pdxK – Pyridoxine kinase in Bacillus subtilis

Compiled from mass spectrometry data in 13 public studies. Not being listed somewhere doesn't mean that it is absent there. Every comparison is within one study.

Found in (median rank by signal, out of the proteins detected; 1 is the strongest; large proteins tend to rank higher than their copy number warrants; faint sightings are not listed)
• pellicle biofilm | #370 of 2500 (1 study)
• cultured cells | #330 of 1600 (8 studies, middle half 260 to 390)
• spores and germinating cells | #340 of 1500 (1 study)
• spores | #590 of 1500 (2 studies, 510 to 670)

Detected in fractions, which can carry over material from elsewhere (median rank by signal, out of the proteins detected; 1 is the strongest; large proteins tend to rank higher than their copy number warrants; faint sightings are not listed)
• cultured cells, soluble fraction | #250 of 1700 (1 study)

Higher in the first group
• 1 mM diamide for 1 h vs untreated control — cytosolic proteins of Bacillus subtilis 168 trp+ grown in Belitsky minimal medium — 2.3x (n=3)